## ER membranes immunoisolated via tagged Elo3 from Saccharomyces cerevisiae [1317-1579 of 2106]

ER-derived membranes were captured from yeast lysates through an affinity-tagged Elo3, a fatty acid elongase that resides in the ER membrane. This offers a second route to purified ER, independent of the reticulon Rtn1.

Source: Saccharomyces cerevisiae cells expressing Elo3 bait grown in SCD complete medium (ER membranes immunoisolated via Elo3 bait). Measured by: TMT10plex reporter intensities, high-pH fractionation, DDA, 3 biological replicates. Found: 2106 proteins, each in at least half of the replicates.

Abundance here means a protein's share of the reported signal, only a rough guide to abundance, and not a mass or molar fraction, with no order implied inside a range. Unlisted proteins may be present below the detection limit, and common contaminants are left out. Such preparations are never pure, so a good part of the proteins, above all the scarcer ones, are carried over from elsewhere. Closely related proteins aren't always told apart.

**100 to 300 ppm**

| gene | accession | protein |
| --- | --- | --- |
| AIM25 | P47140 | Altered inheritance rate of mitochondria protein 25 |
| ASK10 | P48361 | Activator of SKN7 protein 10 |
| AVT7 | P40501 | Vacuolar amino acid transporter 7 |
| BCP1 | Q06338 | Protein BCP1 |
| BUD27 | P43573 | Bud site selection protein 27 |
| CAB2 | P40506 | Phosphopantothenate--cysteine ligase CAB2 |
| CBF2 | P32504 | Centromere DNA-binding protein complex CBF3 subunit A |
| CMS1 | Q07897 | Protein CMS1 |
| COQ4 | O13525 | Ubiquinone biosynthesis protein COQ4, mitochondrial |
| CRH1 | P53301 | Congo red hypersensitive protein 1 |
| DAP1 | Q12091 | Damage response protein 1 |
| DHR2 | P36009 | Probable ATP-dependent RNA helicase DHR2 |
| DUG2 | P38149 | Probable di- and tripeptidase DUG2 |
| ENV7 | Q12003 | Serine/threonine-protein kinase ENV7 |
| FIS1 | P40515 | Mitochondrial fission 1 protein |
| GEM1 | P39722 | Mitochondrial Rho GTPase 1 |
| GPD2 | P41911 | Glycerol-3-phosphate dehydrogenase [NAD(+)] 2, mitochondrial |
| GRX1 | P25373 | Glutaredoxin-1 |
| GYL1 | Q04322 | Probable GTPase-activating protein GYL1 |
| HAL5 | P38970 | Serine/threonine-protein kinase HAL5 |
| HIS5 | P07172 | Histidinol-phosphate aminotransferase |
| IDH1 | P28834 | Isocitrate dehydrogenase [NAD] subunit 1, mitochondrial |
| IPI3 | P53877 | Pre-rRNA-processing protein IPI3 |
| KKQ8 | P36004 | Probable serine/threonine-protein kinase KKQ8 |
| MDJ1 | P35191 | DnaJ homolog 1, mitochondrial |
| MDS3 | P53094 | Negative regulator of sporulation MDS3 |
| MEX67 | Q99257 | mRNA export factor MEX67 |
| MMT2 | Q08970 | Mitochondrial metal transporter 2 |
| MOT1 | P32333 | TATA-binding protein-associated factor MOT1 |
| MRP4 | P32902 | Small ribosomal subunit protein uS2m |
| MRS6 | P32864 | Rab proteins geranylgeranyltransferase component A |
| MSP1 | P28737 | Outer mitochondrial transmembrane helix translocase |
| NAP1 | P25293 | Nucleosome assembly protein |
| NOC3 | Q07896 | Nucleolar complex-associated protein 3 |
| OST2 | P46964 | Dolichyl-diphosphooligosaccharide--protein glycosyltransferase subunit OST2 |
| PAM1 | P37304 | Protein PAM1 |
| PAP2 | P53632 | Poly(A) RNA polymerase protein 2 |
| PBS2 | P08018 | MAP kinase kinase PBS2 |
| PYK2 | P52489 | Pyruvate kinase 2 |
| RDI1 | Q12434 | Rho GDP-dissociation inhibitor |
| RDL1 | Q12305 | Thiosulfate:glutathione sulfurtransferase |
| RPN13 | O13563 | 26S proteasome regulatory subunit RPN13 |
| RPN3 | P40016 | 26S proteasome regulatory subunit RPN3 |
| RSC3 | Q06639 | Chromatin structure-remodeling complex protein RSC3 |
| RTT10 | Q08924 | tRNA (34-2'-O)-methyltransferase regulator RTT10 |
| SAM4 | Q08985 | Homocysteine S-methyltransferase 2 |
| SBE22 | P38814 | Protein SBE22 |
| SFB2 | P53953 | SED5-binding protein 2 |
| SIR3 | P06701 | Regulatory protein SIR3 |
| SPB4 | P25808 | ATP-dependent rRNA helicase SPB4 |
| SPT7 | P35177 | SAGA complex subunit SPT7 |
| SYH1 | Q02875 | SMY2 homolog 2 |
| TAF2 | P23255 | Transcription initiation factor TFIID subunit 2 |
| TAF6 | P53040 | SAGA complex/transcription factor TFIID complex subunit TAF6 |
| TFC1 | P32367 | Transcription factor tau 95 kDa subunit |
| TPK1 | P06244 | cAMP-dependent protein kinase type 1 |
| TRX2 | P22803 | Thioredoxin-2 |
| UBA4 | P38820 | Adenylyltransferase and sulfurtransferase UBA4 |
| UBC1 | P21734 | Ubiquitin-conjugating enzyme E2 1 |
| UBX3 | Q12229 | UBX domain-containing protein 3 |
| UTH1 | P36135 | Probable secreted beta-glucosidase UTH1 |
| UTP11 | P34247 | U3 small nucleolar RNA-associated protein 11 |
| XKS1 | P42826 | Xylulose kinase |
| YLR152C | P54072 | Uncharacterized transporter YLR152C |
| YMR099C | Q03161 | Glucose-6-phosphate 1-epimerase |
| YNL040W | P53960 | Putative alanyl-tRNA editing protein alaX |

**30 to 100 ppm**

| gene name | protein id | description |
| --- | --- | --- |
| AIM20 | P40451 | Altered inheritance of mitochondria protein 20 |
| ALG14 | P38242 | UDP-N-acetylglucosamine transferase subunit ALG14 |
| ALK1 | P43633 | Serine/threonine-protein kinase Haspin homolog ALK1 |
| APL1 | P27351 | AP-2 complex subunit beta |
| ARP3 | P47117 | Actin-related protein 3 |
| ARP4 | P80428 | Actin-related protein 4 |
| ARP8 | Q12386 | Actin-like protein ARP8 |
| ATG26 | Q06321 | Sterol 3-beta-glucosyltransferase |
| ATG33 | Q06485 | Autophagy-related protein 33 |
| ATP17 | Q06405 | ATP synthase subunit f, mitochondrial |
| AVL9 | Q12500 | Late secretory pathway protein AVL9 |
| BCK1 | Q01389 | Serine/threonine-protein kinase BCK1/SLK1/SSP31 |
| BET3 | P36149 | Trafficking protein particle complex subunit BET3 |
| BIM1 | P40013 | Protein BIM1 |
| BIO2 | P32451 | Biotin synthase, mitochondrial |
| BNR1 | P40450 | BNI1-related protein 1 |
| BRE2 | P43132 | COMPASS component BRE2 |
| CBK1 | P53894 | Serine/threonine-protein kinase CBK1 |
| CCP1 | P00431 | Cytochrome c peroxidase, mitochondrial |
| CDC12 | P32468 | Cell division control protein 12 |
| CDC16 | P09798 | Anaphase-promoting complex subunit CDC16 |
| CDC45 | Q08032 | Cell division control protein 45 |
| CMK2 | P22517 | Calcium/calmodulin-dependent protein kinase II |
| CNM67 | P53865 | Chaotic nuclear migration protein 67 |
| COG4 | Q06096 | Conserved oligomeric Golgi complex subunit 4 |
| COG5 | P53951 | Conserved oligomeric Golgi complex subunit 5 |
| COG7 | P53195 | Conserved oligomeric Golgi complex subunit 7 |
| COQ3 | P27680 | Ubiquinone biosynthesis O-methyltransferase, mitochondrial |
| CSI2 | Q08054 | Chitin synthase 3 complex protein CSI2 |
| CUE3 | P53137 | RQC trigger complex subunit CUE3 |
| CYC2 | P38909 | Cytochrome c mitochondrial import factor CYC2 |
| CYC8 | P14922 | General transcriptional corepressor CYC8 |
| DBP7 | P36120 | ATP-dependent RNA helicase DBP7 |
| DIP2 | Q12220 | U3 small nucleolar RNA-associated protein 12 |
| DMA2 | P53924 | E3 ubiquitin-protein ligase DMA2 |
| EAF3 | Q12432 | Chromatin modification-related protein EAF3 |
| EBS1 | Q03466 | Nonsense-mediated mRNA decay factor EBS1 |
| EFM4 | P40516 | Protein-lysine N-methyltransferase EFM4 |
| EHD3 | P28817 | Small ribosomal subunit protein mS47 |
| EKI1 | Q03764 | Ethanolamine kinase |
| EPL1 | P43572 | Enhancer of polycomb-like protein 1 |
| ERP4 | Q12450 | Protein ERP4 |
| ESL2 | P36168 | EST/SMG-like protein 2 |
| FAU1 | P40099 | 5-formyltetrahydrofolate cyclo-ligase |
| FMP32 | P43557 | Protein FMP32, mitochondrial |
| FPR4 | Q06205 | FK506-binding protein 4 |
| FUS3 | P16892 | Mitogen-activated protein kinase FUS3 |
| GDE1 | Q02979 | Glycerophosphocholine phosphodiesterase GDE1 |
| GET3 | Q12154 | ATPase GET3 |
| GET4 | Q12125 | Golgi to ER traffic protein 4 |
| GID7 | P25569 | GID complex subunit 7 |
| GID8 | P40208 | GID complex subunit 8 |
| GIP3 | Q03016 | GLC7-interacting protein 3 |
| GLE2 | P40066 | mRNA export factor GLE2 |
| GPN2 | Q08726 | GPN-loop GTPase 2 |
| GYP7 | P48365 | GTPase-activating protein GYP7 |
| HDA2 | Q06629 | HDA1 complex subunit 2 |
| HDA3 | Q06623 | HDA1 complex subunit 3 |
| HMX1 | P32339 | Heme-binding protein HMX1 |
| HOS3 | Q02959 | Histone deacetylase HOS3 |
| HOS4 | P40480 | Protein HOS4 |
| HRK1 | Q08732 | Serine/threonine-protein kinase HRK1 |
| HRQ1 | Q05549 | ATP-dependent helicase HRQ1 |
| HSU1 | Q12198 | Homocysteine/cysteine synthase |
| INP52 | P50942 | Polyphosphatidylinositol phosphatase INP52 |
| IOC2 | Q12072 | ISWI one complex protein 2 |
| KEL2 | P50090 | Kelch repeat-containing protein 2 |
| KEL3 | Q08979 | Kelch repeat-containing protein 3 |
| KIN3 | P22209 | Serine/threonine-protein kinase KIN3 |
| LEO1 | P38439 | RNA polymerase-associated protein LEO1 |
| LRG1 | P35688 | Rho-GTPase-activating protein LRG1 |
| LSM2 | P38203 | LSM complex subunit LSM2 |
| MAD1 | P40957 | Spindle assembly checkpoint component MAD1 |
| MAG2 | Q06436 | E3 ubiquitin-protein ligase MAG2 |
| MAK5 | P38112 | ATP-dependent RNA helicase MAK5 |
| MAS1 | P10507 | Mitochondrial-processing peptidase subunit beta |
| MCD1 | Q12158 | Sister chromatid cohesion protein 1 |
| MET18 | P40469 | DNA repair/transcription protein MET18/MMS19 |
| MIC19 | P43594 | MICOS complex subunit MIC19 |
| MIL1 | P43564 | Probable lipase MIL1 |
| MIP1 | P15801 | DNA polymerase gamma |
| MIT1 | P40002 | Transcriptional regulator MIT1 |
| MLH1 | P38920 | DNA mismatch repair protein MLH1 |
| MMT1 | Q03218 | Mitochondrial metal transporter 1 |
| MPH1 | P40562 | ATP-dependent DNA helicase MPH1 |
| MRN1 | Q08925 | RNA-binding protein MRN1 |
| MRP51 | Q02950 | Small ribosomal subunit protein bS1m |
| MRPL22 | P53881 | Large ribosomal subunit protein uL22m |
| MRPS35 | P53292 | Small ribosomal subunit protein mS45 |
| MSH3 | P25336 | DNA mismatch repair protein MSH3 |
| MSN5 | P52918 | Protein MSN5 |
| MTC2 | P34246 | Maintenance of telomere capping protein 2 |
| MTC5 | Q03897 | Maintenance of telomere capping protein 5 |
| MTF2 | P10849 | Mitochondrial translation factor 2 |
| MTL1 | P53214 | Protein MTL1 |
| NOB1 | Q08444 | 20S-pre-rRNA D-site endonuclease NOB1 |
| NPL4 | P33755 | Nuclear protein localization protein 4 |
| NPR3 | P38742 | Nitrogen permease regulator 3 |
| NST1 | P53935 | Stress response protein NST1 |
| NTH2 | P35172 | Probable trehalase |
| NUC1 | P08466 | Mitochondrial nuclease |
| NUP82 | P40368 | Nucleoporin NUP82 |
| ORC2 | P32833 | Origin recognition complex subunit 2 |
| PAH1 | P32567 | Phosphatidic acid phosphohydrolase 1 |
| PAN2 | P53010 | PAN2-PAN3 deadenylation complex catalytic subunit PAN2 |
| PBP4 | Q07362 | Protein PBP4 |
| PDC2 | P32896 | Protein PDC2 |
| PEP5 | P12868 | E3 ubiquitin-protein ligase PEP5 |
| PEP8 | P40335 | Carboxypeptidase Y-deficient protein 8 |
| PEX1 | P24004 | Peroxisomal ATPase PEX1 |
| PEX11 | Q12462 | Peroxisomal membrane protein PMP27 |
| PFY1 | P07274 | Profilin |
| PIP2 | P52960 | Peroxisome proliferation transcriptional regulator |
| PNP1 | Q05788 | Purine nucleoside phosphorylase |
| PPZ1 | P26570 | Serine/threonine-protein phosphatase PP-Z1 |
| PPZ2 | P33329 | Serine/threonine-protein phosphatase PP-Z2 |
| PRI1 | P10363 | DNA primase small subunit |
| PRP11 | Q07350 | Pre-mRNA-splicing factor PRP11 |
| PRP2 | P20095 | Pre-mRNA-splicing factor ATP-dependent RNA helicase-like protein PRP2 |
| PTR2 | P32901 | Peptide transporter PTR2 |
| RAD2 | P07276 | DNA repair protein RAD2 |
| RAV2 | Q03956 | Regulator of V-ATPase in vacuolar membrane protein 2 |
| RFC4 | P40339 | Replication factor C subunit 4 |
| RFC5 | P38251 | Replication factor C subunit 5 |
| RGD1 | P38339 | RHO GTPase-activating protein RGD1 |
| RNR2 | P09938 | Ribonucleoside-diphosphate reductase small chain 1 |
| RPF2 | P36160 | Ribosome biogenesis protein RPF2 |
| RPL27A | P0C2H6 | Large ribosomal subunit protein eL27A |
| RPL42A | P0CX27 | Large ribosomal subunit protein eL42A |
| RPN10 | P38886 | 26S proteasome regulatory subunit RPN10 |
| RPN6 | Q12377 | 26S proteasome regulatory subunit RPN6 |
| RSC2 | Q06488 | Chromatin structure-remodeling complex subunit RSC2 |
| RSC30 | P38781 | Chromatin structure-remodeling complex protein RSC30 |
| RTT103 | Q05543 | Regulator of Ty1 transposition protein 103 |
| RTT107 | P38850 | Regulator of Ty1 transposition protein 107 |
| SAP155 | P43612 | SIT4-associating protein SAP155 |
| SAT4 | P25333 | Serine/threonine-protein kinase HAL4/SAT4 |
| SCC4 | P40090 | MAU2 chromatid cohesion factor homolog |
| SDS24 | P38314 | Protein SDS24 |
| SDT1 | P53078 | Suppressor of disruption of TFIIS |
| SET3 | P36124 | SET domain-containing protein 3 |
| SGT1 | Q08446 | Protein SGT1 |
| SHE3 | P38272 | SWI5-dependent HO expression protein 3 |
| SIM1 | P40472 | Probable secreted beta-glucosidase SIM1 |
| SIS1 | P25294 | Protein SIS1 |
| SNF1 | P06782 | Carbon catabolite-derepressing protein kinase |
| SNF12 | P53628 | Transcription regulatory protein SNF12 |
| SNX4 | P47057 | Sorting nexin-4 |
| SPP41 | P38904 | Protein SPP41 |
| SPT20 | P50875 | SAGA complex subunit SPT20 |
| SPT8 | P38915 | SAGA complex subunit SPT8 |
| SSK2 | P53599 | MAP kinase kinase kinase SSK2 |
| STR3 | P53101 | Cystathionine beta-lyase |
| SWI1 | P09547 | SWI/SNF chromatin-remodeling complex subunit SWI1 |
| SWI4 | P25302 | Regulatory protein SWI4 |
| SWI6 | P09959 | Regulatory protein SWI6 |
| SWP82 | P43554 | SWI/SNF global transcription activator complex subunit SWP82 |
| TGL1 | P34163 | Sterol esterase TGL1 |
| THP3 | Q12049 | Protein THP3 |
| TRM732 | Q03496 | tRNA (32-2'-O)-methyltransferase regulator TRM732 |
| TRS120 | Q04183 | Trafficking protein particle complex II-specific subunit 120 |
| TY1B-MR1 | Q04214 | Transposon Ty1-MR1 Gag-Pol polyprotein |
| UBP12 | P39538 | Ubiquitin carboxyl-terminal hydrolase 12 |
| UBP15 | P50101 | Ubiquitin carboxyl-terminal hydrolase 15 |
| UBX4 | P54730 | UBX domain-containing protein 4 |
| UFD4 | P33202 | Ubiquitin fusion degradation protein 4 |
| UTR2 | P32623 | Congo red hypersensitive protein 2 |
| VAM7 | P32912 | Vacuolar morphogenesis protein 7 |
| VHS2 | P40463 | Protein VHS2 |
| VIR1 | P53185 | Protein virilizer |
| VPS25 | P47142 | Vacuolar protein-sorting-associated protein 25 |
| VPS3 | P23643 | Vacuolar protein sorting-associated protein 3 |
| VPS5 | Q92331 | Vacuolar protein sorting-associated protein 5 |
| VPS52 | P39904 | Vacuolar protein sorting-associated protein 52 |
| VPS70 | P47161 | Vacuolar protein sorting-associated protein 70 |
| VPS74 | Q06385 | Vacuolar protein sorting-associated protein 74 |
| WHI3 | P34761 | Protein WHI3 |
| WHI4 | Q07655 | Protein WHI4 |
| YAP1802 | P53309 | Clathrin coat assembly protein AP180B |
| YBR197C | P38306 | Uncharacterized protein YBR197C |
| YBR225W | P38321 | Uncharacterized protein YBR225W |
| YBR287W | P38355 | Uncharacterized transporter YBR287W |
| YDR061W | Q12298 | Uncharacterized ABC transporter ATP-binding protein YDR061W |
| YEA6 | P39953 | Mitochondrial nicotinamide adenine dinucleotide transporter 2 |
| YGK1 | P53144 | 5'-deoxynucleotidase YGK1 |
| YGL185C | P53100 | Putative 2-hydroxyacid dehydrogenase YGL185C |
| YGR237C | P50089 | Uncharacterized protein YGR237C |
| YLR126C | Q12288 | Putative glutamine amidotransferase YLR126C |
| YML119W | Q03208 | Uncharacterized protein YML119W |
| YMR160W | Q03823 | Uncharacterized protein YMR160W |
| YMR178W | Q03219 | Uncharacterized protein YMR178W |
| YOL075C | Q08234 | Uncharacterized ABC transporter ATP-binding protein/permease YOL075C |
| YOR283W | Q12040 | Broad-specificity phosphatase YOR283W |
| YOR296W | Q08748 | Uncharacterized protein YOR296W |
| YTA7 | P40340 | ATPase histone chaperone YTA7 |
| ZNG1 | P53729 | Zinc-regulated GTPase metalloprotein activator 1 |
| ZPS1 | Q12512 | Protein ZPS1 |